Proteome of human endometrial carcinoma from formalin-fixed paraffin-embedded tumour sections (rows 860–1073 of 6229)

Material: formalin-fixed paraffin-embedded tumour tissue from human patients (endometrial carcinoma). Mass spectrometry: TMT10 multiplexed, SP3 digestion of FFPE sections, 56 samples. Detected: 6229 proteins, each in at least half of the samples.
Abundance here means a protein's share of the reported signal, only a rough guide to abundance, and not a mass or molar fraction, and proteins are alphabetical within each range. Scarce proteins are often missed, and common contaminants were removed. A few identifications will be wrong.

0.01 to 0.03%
ABCE1 (ATP-binding cassette sub-family E member 1) [P61221]; ACADM (Medium-chain specific acyl-CoA dehydrogenase, mitochondrial) [P11310]; AGL (Glycogen debranching enzyme) [P35573]; AGR2 (Anterior gradient protein 2 homolog) [O95994]; AHCTF1 (Protein ELYS) [Q8WYP5]; AHSG (Alpha-2-HS-glycoprotein) [P02765]; AIMP2 (Aminoacyl tRNA synthase complex-interacting multifunctional protein 2) [Q13155]; AK3 (GTP:AMP phosphotransferase AK3, mitochondrial) [Q9UIJ7]; AKAP13 (A-kinase anchor protein 13) [Q12802].
AKAP9 (A-kinase anchor protein 9) [Q99996]; ALDH16A1 (Aldehyde dehydrogenase family 16 member A1) [Q8IZ83]; ANKFY1 (Rabankyrin-5) [Q9P2R3]; ANKHD1 (Ankyrin repeat and KH domain-containing protein 1) [Q8IWZ3]; AP2B1 (AP-2 complex subunit beta) [P63010]; APOA4 (Apolipoprotein A-IV) [P06727]; ARHGDIA (Rho GDP-dissociation inhibitor 1) [P52565]; ARHGDIB (Rho GDP-dissociation inhibitor 2) [P52566]; ARHGEF2 (Rho guanine nucleotide exchange factor 2) [Q92974].
ASPH (Aspartyl/asparaginyl beta-hydroxylase) [Q12797]; ASRGL1 (Isoaspartyl peptidase/L-asparaginase) [Q7L266]; ATAD3A (ATPase family AAA domain-containing protein 3A) [Q9NVI7]; ATP6V1A (V-type proton ATPase catalytic subunit A) [P38606]; ATP6V1E1 (V-type proton ATPase subunit E 1) [P36543]; BAZ1B (Tyrosine-protein kinase BAZ1B) [Q9UIG0]; BDH2 (Dehydrogenase/reductase SDR family member 6) [Q9BUT1]; BIN1 (Myc box-dependent-interacting protein 1) [O00499]; BTF3 (Transcription factor BTF3) [P20290].
C19orf53 (Leydig cell tumor 10 kDa protein homolog) [Q9UNZ5]; CAPRIN1 (Caprin-1) [Q14444]; CAPZA1 (F-actin-capping protein subunit alpha-1) [P52907]; CARS1 (Cysteine--tRNA ligase, cytoplasmic) [P49589]; CAT (Catalase) [P04040]; CCDC124 (Coiled-coil domain-containing protein 124) [Q96CT7]; CDC42 (Cell division control protein 42 homolog) [P60953]; CDKN2AIP (CDKN2A-interacting protein) [Q9NXV6]; CEP170 (Centrosomal protein of 170 kDa) [Q5SW79].
CHAMP1 (Chromosome alignment-maintaining phosphoprotein 1) [Q96JM3]; CLTA (Clathrin light chain A) [P09496]; CNP (2',3'-cyclic-nucleotide 3'-phosphodiesterase) [P09543]; COL18A1 (Collagen alpha-1(XVIII) chain) [P39060]; COL4A1 (Collagen alpha-1(IV) chain) [P02462]; COL5A1 (Collagen alpha-1(V) chain) [P20908]; COLGALT1 (Procollagen galactosyltransferase 1) [Q8NBJ5]; CPNE1 (Copine-1) [Q99829]; CROCC2 (Ciliary rootlet coiled-coil protein 2) [H7BZ55].
CRYZ (Quinone oxidoreductase) [Q08257]; CTSB (Cathepsin B) [P07858]; CTSG (Cathepsin G) [P08311]; DDAH1 (N(G),N(G)-dimethylarginine dimethylaminohydrolase 1) [O94760]; DDX19A (ATP-dependent RNA helicase DDX19A) [Q9NUU7]; DDX21 (Nucleolar RNA helicase 2) [Q9NR30]; DDX23 (Probable ATP-dependent RNA helicase DDX23) [Q9BUQ8]; DDX24 (ATP-dependent RNA helicase DDX24) [Q9GZR7]; DEK (Protein DEK) [P35659].
DKC1 (H/ACA ribonucleoprotein complex subunit DKC1) [O60832]; DNAJB11 (DnaJ homolog subfamily B member 11) [Q9UBS4]; DNAJC3 (DnaJ homolog subfamily C member 3) [Q13217]; DNAJC8 (DnaJ homolog subfamily C member 8) [O75937]; DNTTIP2 (Deoxynucleotidyltransferase terminal-interacting protein 2) [Q5QJE6]; DTX3L (E3 ubiquitin-protein ligase DTX3L) [Q8TDB6]; DYNC1I2 (Cytoplasmic dynein 1 intermediate chain 2) [Q13409]; DYNC1LI1 (Cytoplasmic dynein 1 light intermediate chain 1) [Q9Y6G9]; ECI1 (Enoyl-CoA delta isomerase 1, mitochondrial) [P42126].
EDC4 (Enhancer of mRNA-decapping protein 4) [Q6P2E9]; EFEMP1 (EGF-containing fibulin-like extracellular matrix protein 1) [Q12805]; EFHD2 (EF-hand domain-containing protein D2) [Q96C19]; EHD4 (EH domain-containing protein 4) [Q9H223]; EIF1AX (Eukaryotic translation initiation factor 1A, X-chromosomal) [P47813]; EIF2S2 (Eukaryotic translation initiation factor 2 subunit 2) [P20042]; EIF3I (Eukaryotic translation initiation factor 3 subunit I) [Q13347]; EIF3L (Eukaryotic translation initiation factor 3 subunit L) [Q9Y262]; EIF5 (Eukaryotic translation initiation factor 5) [P55010].
ELAVL1 (ELAV-like protein 1) [Q15717]; ESYT1 (Extended synaptotagmin-1) [Q9BSJ8]; EWSR1 (RNA-binding protein EWS) [Q01844]; F13A1 (Coagulation factor XIII A chain) [P00488]; FABP5 (Fatty acid-binding protein 5) [Q01469]; FBLN5 (Fibulin-5) [Q9UBX5]; FDXR (NADPH:adrenodoxin oxidoreductase, mitochondrial) [P22570]; FILIP1L (Filamin A-interacting protein 1-like) [Q4L180]; FSCN1 (Fascin) [Q16658].
GFPT1 (Glutamine--fructose-6-phosphate aminotransferase [isomerizing] 1) [Q06210]; GNAI2 (Guanine nucleotide-binding protein G(i) subunit alpha-2) [P04899]; GOLGA3 (Golgin subfamily A member 3) [Q08378]; GOLM1 (Golgi membrane protein 1) [Q8NBJ4]; H2AZ1 (Histone H2A.Z) [P0C0S5]; HDGFL2 (Hepatoma-derived growth factor-related protein 2) [Q7Z4V5]; HIP1 (Huntingtin-interacting protein 1) [O00291]; HLA-A (HLA class I histocompatibility antigen, A alpha chain) [P04439]; HMGA1 (High mobility group protein HMG-I/HMG-Y) [P17096].
HNRNPA0 (Heterogeneous nuclear ribonucleoprotein A0) [Q13151]; HNRNPA3 (Heterogeneous nuclear ribonucleoprotein A3) [P51991]; HNRNPH2 (Heterogeneous nuclear ribonucleoprotein H2) [P55795]; IDH3A (Isocitrate dehydrogenase [NAD] subunit alpha, mitochondrial) [P50213]; ITGAV (Integrin alpha-V) [P06756]; ITGB2 (Integrin beta-2) [P05107]; ITPR3 (Inositol 1,4,5-trisphosphate-gated calcium channel ITPR3) [Q14573]; KCTD12 (BTB/POZ domain-containing protein KCTD12) [Q96CX2]; LAMC2 (Laminin subunit gamma-2) [Q13753].
LIMS1 (LIM and senescent cell antigen-like-containing domain protein 1) [P48059]; LIN7C (Protein lin-7 homolog C) [Q9NUP9]; LMCD1 (LIM and cysteine-rich domains protein 1) [Q9NZU5]; LMO7 (LIM domain only protein 7) [Q8WWI1]; MAP1S (Microtubule-associated protein 1S) [Q66K74]; MAPRE1 (Microtubule-associated protein RP/EB family member 1) [Q15691]; MARCKSL1 (MARCKS-related protein) [P49006]; MRE11 (Double-strand break repair protein MRE11) [P49959]; MSH2 (DNA mismatch repair protein Msh2) [P43246].
MX1 (Interferon-induced GTP-binding protein Mx1) [P20591]; MYO18A (Unconventional myosin-XVIIIa) [Q92614]; MYO1B (Unconventional myosin-Ib) [O43795]; NAMPT (Nicotinamide phosphoribosyltransferase) [P43490]; NMT1 (Glycylpeptide N-tetradecanoyltransferase 1) [P30419]; NSFL1C (NSFL1 cofactor p47) [Q9UNZ2]; NSUN2 (RNA cytosine C(5)-methyltransferase NSUN2) [Q08J23]; NUP210 (Nuclear pore membrane glycoprotein 210) [Q8TEM1]; NUP93 (Nuclear pore complex protein Nup93) [Q8N1F7].
OLA1 (Obg-like ATPase 1) [Q9NTK5]; OPA1 (Dynamin-like GTPase OPA1, mitochondrial) [O60313]; OSBP (Oxysterol-binding protein 1) [P22059]; P4HA1 (Prolyl 4-hydroxylase subunit alpha-1) [P13674]; PABPC4 (Polyadenylate-binding protein 4) [Q13310]; PARVA (Alpha-parvin) [Q9NVD7]; PCCA (Propionyl-CoA carboxylase alpha chain, mitochondrial) [P05165]; PCK2 (Phosphoenolpyruvate carboxykinase [GTP], mitochondrial) [Q16822]; PDCD11 (Protein RRP5 homolog) [Q14690].
PDXDC1 (Pyridoxal-dependent decarboxylase domain-containing protein 1) [Q6P996]; PEPD (Xaa-Pro dipeptidase) [P12955]; PHPT1 (14 kDa phosphohistidine phosphatase) [Q9NRX4]; PLPBP (Pyridoxal phosphate homeostasis protein) [O94903]; POLDIP3 (Polymerase delta-interacting protein 3) [Q9BY77]; PPIF (Peptidyl-prolyl cis-trans isomerase F, mitochondrial) [P30405]; PRPF19 (Pre-mRNA-processing factor 19) [Q9UMS4]; PSMA3 (Proteasome subunit alpha type-3) [P25788]; PSMB6 (Proteasome subunit beta type-6) [P28072].
PSMC5 (26S proteasome regulatory subunit 8) [P62195]; PSMD11 (26S proteasome non-ATPase regulatory subunit 11) [O00231]; PSMD13 (26S proteasome non-ATPase regulatory subunit 13) [Q9UNM6]; PSME2 (Proteasome activator complex subunit 2) [Q9UL46]; PSPC1 (Paraspeckle component 1) [Q8WXF1]; PTGFRN (Prostaglandin F2 receptor negative regulator) [Q9P2B2]; PTPN11 (Tyrosine-protein phosphatase non-receptor type 11) [Q06124]; PTPN6 (Tyrosine-protein phosphatase non-receptor type 6) [P29350]; RAB10 (Ras-related protein Rab-10) [P61026].
RBM4 (RNA-binding protein 4) [Q9BWF3]; RCC1 (Regulator of chromosome condensation) [P18754]; RECQL (ATP-dependent DNA helicase Q1) [P46063]; RHOA (Transforming protein RhoA) [P61586]; RPL10A (Large ribosomal subunit protein uL1) [P62906]; RPL11 (Large ribosomal subunit protein uL5) [P62913]; RPL17 (Large ribosomal subunit protein uL22) [P18621]; RPL26 (Large ribosomal subunit protein uL24) [P61254]; RPL27 (Large ribosomal subunit protein eL27) [P61353].
RPL35A (Large ribosomal subunit protein eL33) [P18077]; RPL9 (Large ribosomal subunit protein uL6) [P32969]; RPS14 (Small ribosomal subunit protein uS11) [P62263]; RPS21 (Small ribosomal subunit protein eS21) [P63220]; RPS7 (Small ribosomal subunit protein eS7) [P62081]; RPSA (Small ribosomal subunit protein uS2) [P08865]; RTF1 (RNA polymerase-associated protein RTF1 homolog) [Q92541]; S100A6 (Protein S100-A6) [P06703]; SAP18 (Histone deacetylase complex subunit SAP18) [O00422].
SARNP (SAP domain-containing ribonucleoprotein) [P82979]; SCP2 (Sterol carrier protein 2) [P22307]; SEC22B (Vesicle-trafficking protein SEC22b) [O75396]; SEC23A (Protein transport protein Sec23A) [Q15436]; SEC23IP (SEC23-interacting protein) [Q9Y6Y8]; SERPINF1 (Pigment epithelium-derived factor) [P36955]; SH3BGRL (Adapter SH3BGRL) [O75368]; SLC25A24 (Mitochondrial adenyl nucleotide antiporter SLC25A24) [Q6NUK1]; SLC25A3 (Solute carrier family 25 member 3) [Q00325].
SLFN5 (Schlafen family member 5) [Q08AF3]; SMARCA4 (SWI/SNF-related matrix-associated actin-dependent regulator of chromatin subfamily A member 4) [P51532]; SMU1 (WD40 repeat-containing protein SMU1) [Q2TAY7]; SORD (Sorbitol dehydrogenase) [Q00796]; SPAG9 (C-Jun-amino-terminal kinase-interacting protein 4) [O60271]; SRI (Sorcin) [P30626]; SRPRA (Signal recognition particle receptor subunit alpha) [P08240]; SRSF3 (Serine/arginine-rich splicing factor 3) [P84103]; SRSF6 (Serine/arginine-rich splicing factor 6) [Q13247].
SSRP1 (FACT complex subunit SSRP1) [Q08945]; STOM (Stomatin) [P27105]; STRAP (Serine-threonine kinase receptor-associated protein) [Q9Y3F4]; STT3A (Dolichyl-diphosphooligosaccharide--protein glycosyltransferase subunit STT3A) [P46977]; SUCLG1 (Succinate--CoA ligase [ADP/GDP-forming] subunit alpha, mitochondrial) [P53597]; SWAP70 (Switch-associated protein 70) [Q9UH65]; SYNM (Synemin) [O15061]; TBCA (Tubulin-specific chaperone A) [O75347]; TCEA1 (Transcription elongation factor A protein 1) [P23193].
TFRC (Transferrin receptor protein 1) [P02786]; TGOLN2 (Trans-Golgi network integral membrane protein 2) [O43493]; THOC2 (THO complex subunit 2) [Q8NI27]; TNS3 (Tensin-3) [Q68CZ2]; TP53I3 (Quinone oxidoreductase PIG3) [Q53FA7]; TPPP3 (Tubulin polymerization-promoting protein family member 3) [Q9BW30]; TYMP (Thymidine phosphorylase) [P19971]; UACA (Uveal autoantigen with coiled-coil domains and ankyrin repeats) [Q9BZF9]; UBE2N (Ubiquitin-conjugating enzyme E2 N) [P61088].
UBFD1 (Ubiquitin domain-containing protein UBFD1) [O14562]; UQCRC1 (Cytochrome b-c1 complex subunit 1, mitochondrial) [P31930]; USP14 (Ubiquitin carboxyl-terminal hydrolase 14) [P54578]; USP9X (Ubiquitin carboxyl-terminal hydrolase 9X) [Q93008]; VAPA (Vesicle-associated membrane protein-associated protein A) [Q9P0L0]; VAPB (Vesicle-associated membrane protein-associated protein B/C) [O95292]; VASP (Vasodilator-stimulated phosphoprotein) [P50552]; VCPIP1 (Deubiquitinating protein VCPIP1) [Q96JH7]; VPS26A (Vacuolar protein sorting-associated protein 26A) [O75436].
VPS29 (Vacuolar protein sorting-associated protein 29) [Q9UBQ0]; VPS35 (Vacuolar protein sorting-associated protein 35) [Q96QK1]; VTN (Vitronectin) [P04004]; WBP11 (WW domain-binding protein 11) [Q9Y2W2]; WNK1 (Serine/threonine-protein kinase WNK1) [Q9H4A3]; XPO1 (Exportin-1) [O14980]; ZC3H15 (Zinc finger CCCH domain-containing protein 15) [Q8WU90].